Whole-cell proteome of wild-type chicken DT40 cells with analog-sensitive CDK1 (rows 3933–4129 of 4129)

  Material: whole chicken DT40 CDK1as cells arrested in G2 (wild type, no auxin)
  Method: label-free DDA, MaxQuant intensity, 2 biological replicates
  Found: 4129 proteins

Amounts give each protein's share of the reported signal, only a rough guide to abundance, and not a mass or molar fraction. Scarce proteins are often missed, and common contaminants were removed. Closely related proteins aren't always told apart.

Lysine acetyltransferase 14 (KAT14): 1.3 ppm; Solute carrier family 25 member 17 (SLC25A17): 1.3 ppm; Calcium-transporting ATPase (ATP2C1): 1.3 ppm; BMP2 inducible kinase (BMP2K): 1.3 ppm; Transmembrane 9 superfamily member (TM9SF2L): 1.3 ppm; Mitochondrial inner membrane protease ATP23 (ATP23): 1.3 ppm; BCAS3 microtubule associated cell migration factor (BCAS3): 1.3 ppm; Kelch like family member 6 (KLHL6): 1.3 ppm; t-SNARE domain containing 1 (TSNARE1): 1.3 ppm; RAB11 binding and LisH domain, coiled-coil and HEAT repeat containing (KIAA1468): 1.3 ppm.
Plasma membrane calcium-transporting ATPase 1 (ATP2B1): 1.3 ppm; Phosphotriesterase-related protein (PTER): 1.3 ppm; Sphingolipid delta(4)-desaturase DES1 (DEGS1): 1.3 ppm; CDKN2A interacting protein (CDKN2AIP): 1.3 ppm; rRNA adenine N(6)-methyltransferase (TFB2M): 1.3 ppm; tRNA (uracil-O(2)-)-methyltransferase (TRMT44): 1.3 ppm; ADP-ribosylation factor 5 (ARF5): 1.3 ppm; Trafficking protein particle complex subunit 13 (TRAPPC13): 1.3 ppm; Exocyst complex component 8 (EXOC8): 1.3 ppm; Trinucleotide repeat containing adaptor 6B (TNRC6B): 1.3 ppm.
Chaperone Ric-8A (RIC8A): 1.3 ppm; Protein CIP2A homolog (CIP2A): 1.3 ppm; Heat shock factor protein 3 (HSF3): 1.3 ppm; Disco interacting protein 2 homolog B (DIP2B): 1.2 ppm; SPT7 like, STAGA complex subunit gamma (SUPT7L): 1.2 ppm; RAD54-like 2 (S. cerevisiae) (RAD54L2): 1.2 ppm; Methylcytosine dioxygenase TET (TET3): 1.2 ppm; Coiled-coil domain-containing protein 51 (CCDC51): 1.2 ppm; 5-methylcytosine rRNA methyltransferase NSUN4 (NSUN4): 1.2 ppm; 5-nucleotidase domain containing 3 (NT5DC3): 1.2 ppm.
Serum response factor-binding protein 1 (SRFBP1): 1.2 ppm; RAD17 checkpoint clamp loader component (RAD17): 1.2 ppm; MDM2 binding protein (MTBP): 1.2 ppm; Mismatch repair endonuclease PMS2 (PMS2): 1.2 ppm; MLX interacting protein (MLXIP): 1.2 ppm; General transcription factor IIH subunit 4 (A0A8V0X4X9): 1.2 ppm; Histone-lysine N-methyltransferase SETD7 (SETD7): 1.2 ppm; Patatin like phospholipase domain containing 6 (PNPLA6): 1.2 ppm; [histone H3]-trimethyl-L-lysine(9) demethylase (KDM4B): 1.2 ppm; Microspherule protein 1 (MCRS1): 1.2 ppm.
protein-histidine N-methyltransferase (METTL18): 1.2 ppm; CST complex subunit CTC1 (CTC1): 1.2 ppm; Conserved oligomeric Golgi complex subunit 8 (GCOG8): 1.2 ppm; Notch 2 (NOTCH2): 1.1 ppm; WASH complex subunit 1 (WASHC1): 1.1 ppm; Pre-mRNA-splicing factor 18 (PRPF18): 1.1 ppm; Coiled-coil domain containing 88A (CCDC88A): 1.1 ppm; Xyloside xylosyltransferase 1 (XXYLT1): 1.1 ppm; Cyclin-dependent kinase 12 (CDK12): 1.1 ppm; IkappaB kinase (A0A8V0YXK2): 1.1 ppm.
Autocrine motility factor receptor (AMFR): 1.1 ppm; GATOR2 complex protein WDR24 (WDR24): 1.1 ppm; DEAD/H-box helicase 11 (DDX11): 1.1 ppm; PRKR-interacting protein 1 homolog (PRKRIP1): 1.1 ppm; [histone H3]-lysine(4) N-methyltransferase (KMT2D): 1.1 ppm; Unc-13 homolog D (UNC13D): 1.1 ppm; Telomeric repeat-binding factor 2-interacting protein 1 (TERF2IP): 1.1 ppm; ubiquitinyl hydrolase 1 (VCPIP1): 1.1 ppm; V-type proton ATPase subunit a (TCIRG1): 1.1 ppm; Hydroxyacid-oxoacid transhydrogenase, mitochondrial (ADHFE1): 1.1 ppm.
Ubiquitin conjugating enzyme E2 T (UBE2T): 1 ppm; Repressor of RNA polymerase III transcription MAF1 homolog (MAF1): 1 ppm; BRCA1 associated RING domain 1 (BARD1): 1 ppm; DNA helicase (CHD5): 1 ppm; RING-type E3 ubiquitin transferase (MARCH6): 1 ppm; Serine and arginine rich splicing factor 5 (SRSF5): 1 ppm; Golgi associated PDZ and coiled-coil motif containing (GOPC): 1 ppm; Jumonji domain containing 1C (JMJD1C): 1 ppm; Ubiquitin specific peptidase 40 (USP40): 1 ppm; AVL9 cell migration associated (AVL9): 1 ppm.
phosphatidate phosphatase (LPIN2): 1 ppm; Zinc finger C3H1-type containing (ZFC3H1): 1 ppm; DALR anticodon binding domain containing 3 (DALRD3): 1 ppm; Golgi reassembly stacking protein 1 (GORASP1): 1 ppm; Phospholipase D family member 4 (PLD4): 1 ppm; Nuclear receptor coactivator 6 (NCOA6): 1 ppm; Ubiquitin-associated domain-containing protein 1 (UBAC1): 1 ppm; [histone H3]-dimethyl-L-lysine(36) demethylase (KDM2B): 1 ppm; BSD domain-containing protein 1 (BSDC1): 0.99 ppm; E3 ubiquitin-protein ligase (DTX1): 0.99 ppm.
Phosphoenolpyruvate carboxykinase [GTP], mitochondrial (PCK2): 0.99 ppm; Presenilin-associated rhomboid-like protein, mitochondrial (PARL): 0.98 ppm; SH2 domain containing 2A (SH2D2A): 0.98 ppm; TSC complex subunit 1 (TSC1): 0.97 ppm; Ectopic P-granules autophagy protein 5 homolog (EPG5): 0.96 ppm; FCH and double SH3 domains 1 (FCHSD1): 0.95 ppm; Serine/threonine-protein kinase ATR (ATR): 0.95 ppm; RLF zinc finger (RLF): 0.95 ppm; Solute carrier family 5 member 6 (SLC5A6): 0.95 ppm; Coiled-coil domain containing 88C (CCDC88B): 0.95 ppm.
Ral GTPase activating protein catalytic alpha subunit 1 (RALGAPA1): 0.94 ppm; Cytoskeleton-associated protein 2 C-terminal domain-containing protein (CKAP2L): 0.94 ppm; non-specific serine/threonine protein kinase (TRIO): 0.93 ppm; Acyl-CoA dehydrogenase family member 11 (ACAD11): 0.93 ppm; Monocarboxylate transporter 10 (SLC16A10): 0.93 ppm; Mannose-6-phosphate receptor, cation dependent (M6PR): 0.92 ppm; Inositol-1-monophosphatase (IMPA2): 0.92 ppm; Centrosomal protein of 63 kDa (CEP63): 0.91 ppm; 2-hydroxyacyl-CoA lyase 2 (ILVBL): 0.9 ppm; Ankyrin repeat domain 16 (ANKRD16): 0.89 ppm.
DExH-box helicase 57 (DHX57): 0.89 ppm; Nuclear casein kinase and cyclin dependent kinase substrate 1 (NUCKS1): 0.89 ppm; Exonuclease 1 (EXO1): 0.89 ppm; Phosphatidylinositol glycan anchor biosynthesis class U (PIGU): 0.88 ppm; DNA polymerase subunit gamma-2, mitochondrial (POLG2): 0.88 ppm; ArfGAP with SH3 domain, ankyrin repeat and PH domain 1 (ASAP1): 0.88 ppm; F-box and WD repeat domain containing 11 (FBXW11): 0.88 ppm; Talin 2 (TLN2): 0.88 ppm; Single-strand-selective monofunctional uracil-DNA glycosylase 1 (SMUG1): 0.88 ppm; Protein CREG1 (CREG1): 0.87 ppm.
Lactamase beta (LACTB): 0.87 ppm; Leucine-rich repeat-containing protein 14 (LRRC14): 0.86 ppm; ribonuclease III (DROSHA): 0.85 ppm; HIVEP zinc finger 3 (HIVEP3): 0.83 ppm; E3 ubiquitin-protein ligase CHFR (RNF8): 0.83 ppm; Chromosome 1 open reading frame 112 (C1orf112): 0.83 ppm; Synapse associated protein 1 (SYAP1): 0.82 ppm; Recombination signal binding protein for immunoglobulin kappa J region (RBPJ): 0.82 ppm; E74 like ETS transcription factor 2 (ELF2): 0.81 ppm; Chromosome 1 open reading frame 35 (C1orf35): 0.8 ppm.
Golgin A4 (GOLGA4): 0.8 ppm; Dolichyldiphosphatase (DOLPP1): 0.78 ppm; PX domain containing serine/threonine kinase like (PXK): 0.77 ppm; AT-rich interaction domain 1B (ARID1B): 0.77 ppm; ATP binding cassette subfamily B member 10 (ABCB10): 0.77 ppm; SR-related CTD associated factor 8 (SCAF8): 0.76 ppm; VPS26 endosomal protein sorting factor C (DSCR3): 0.76 ppm; Crystallin zeta like 1 (CRYZL1): 0.76 ppm; NADH dehydrogenase [ubiquinone] iron-sulfur protein 4, mitochondrial (NDUFS4): 0.74 ppm; Rhotekin (RTKN): 0.74 ppm.
Oxysterol-binding protein (OSBPL1A): 0.74 ppm; AarF domain containing kinase 2 (ADCK2): 0.74 ppm; Kelch repeat and BTB domain containing 2 (KBTBD2): 0.73 ppm; Transforming acidic coiled-coil-containing protein C-terminal domain-containing protein (A0A8V0Z0N0): 0.72 ppm; Myotubularin-related protein 12 (MTMR12): 0.72 ppm; RUN and FYVE domain containing 3 (RUFY3): 0.72 ppm; Inositol 1,4,5-trisphosphate receptor (ITPR1): 0.71 ppm; Ubinuclein 2 (UBN2): 0.71 ppm; Uncharacterized protein (POM121C): 0.71 ppm; C2H2-type domain-containing protein (LOC107053919): 0.7 ppm.
Cell division cycle 23 (CDC23): 0.69 ppm; Phosphorylase b kinase regulatory subunit (PHKB): 0.69 ppm; Probable mitochondrial glutathione transporter SLC25A39 (SLC25A39): 0.69 ppm; G-patch domain containing 1 (GPATCH1): 0.69 ppm; Chromodomain-helicase-DNA-binding protein 7 (CHD7): 0.68 ppm; Chromobox 4 (CBX4): 0.67 ppm; Integrin subunit alpha 3 (ITGA3): 0.67 ppm; RING-type E3 ubiquitin transferase (MIB1): 0.66 ppm; Nuclear factor kappa B subunit 2 (NFKB2): 0.66 ppm; BICD cargo adaptor 2 (BICD2): 0.66 ppm.
PIN2 (TERF1) interacting telomerase inhibitor 1 (PINX1): 0.66 ppm; General transcription factor IIIC subunit 4 (LOC121111906): 0.65 ppm; Polypeptide N-acetylgalactosaminyltransferase (GALNT7): 0.64 ppm; Histone-lysine N-methyltransferase (KMT2A): 0.62 ppm; Kinetochore scaffold 1 (KNL1): 0.6 ppm; Seizure threshold 2 homolog (mouse) (SZT2): 0.6 ppm; G-protein coupled receptors family 1 profile domain-containing protein (LOC121106457): 0.58 ppm; E3 ubiquitin-protein ligase (UBR1): 0.58 ppm; Biorientation of chromosomes in cell division 1 like 1 (BOD1L1): 0.58 ppm; Protein inhibitor of activated STAT 4 (PIAS4): 0.57 ppm.
Vacuolar protein sorting 13 homolog C (VPS13C): 0.57 ppm; Fanconi anemia complementation group A (FANCA): 0.57 ppm; Unc-80 homolog, NALCN channel complex subunit (UNC80): 0.56 ppm; RNA helicase (DHX40): 0.55 ppm; RING-type E3 ubiquitin transferase (MUL1): 0.55 ppm; Centromere protein K (CENPK): 0.55 ppm; Transmembrane protein 164 (TMEM164): 0.55 ppm; Citramalyl-CoA lyase (CLYBL): 0.54 ppm; Cyclin-dependent kinase 14 (CDK14): 0.54 ppm; Coiled-coil domain containing 97 (CCDC97): 0.53 ppm.
D-aminoacyl-tRNA deacylase (DTD1): 0.52 ppm; Exocyst complex component 1 (EXOC1): 0.52 ppm; TBC1 domain family member 10A (TBC1D10A): 0.52 ppm; Peroxisomal membrane protein PEX13 (PEX13): 0.51 ppm; NSE3 homolog, SMC5-SMC6 complex component (NSMCE3): 0.49 ppm; Ankyrin repeat domain 13B (ANKRD13B): 0.48 ppm; Histone-lysine N-methyltransferase SETD1A (LOC107050768): 0.48 ppm; Tropomyosin alpha-1 chain (TPM1): 0.47 ppm; non-specific serine/threonine protein kinase (ATM): 0.47 ppm; Mitofusin 2 (MFN2): 0.43 ppm.
Protein HIRA (HIRA): 0.43 ppm; Exocyst complex component (EXOC6): 0.42 ppm; Lipid scramblase CLPTM1L (CLPTM1L): 0.42 ppm; Hexose-6-phosphate dehydrogenase/glucose 1-dehydrogenase (H6PD): 0.4 ppm; Inositol hexakisphosphate and diphosphoinositol-pentakisphosphate kinase (PPIP5K2): 0.4 ppm; Zinc finger and BTB domain containing 2 (ZBTB2): 0.4 ppm; Protein SHQ1 homolog (SHQ1): 0.39 ppm; Toll-like receptor 2 type-2 (TLR2-2/TLR2-1): 0.38 ppm; Methionine synthase reductase (MTRR): 0.37 ppm; Translocase of outer mitochondrial membrane 40 like (TOMM40L): 0.32 ppm.
Cell cycle control protein 50A (TMEM30A): 0.31 ppm; Isochorismatase domain-containing protein 1 (ISOC1): 0.31 ppm; Kinesin family member 5A (LOC107050879): 0.3 ppm; LLGL scribble cell polarity complex component 1 (LLGL1): 0.29 ppm; Formin homology 2 domain containing 1 (FHOD1): 0.24 ppm; Exocyst complex component (EXOC6B): 0.23 ppm; Neurofibromin 2 (NF2): 0.22 ppm.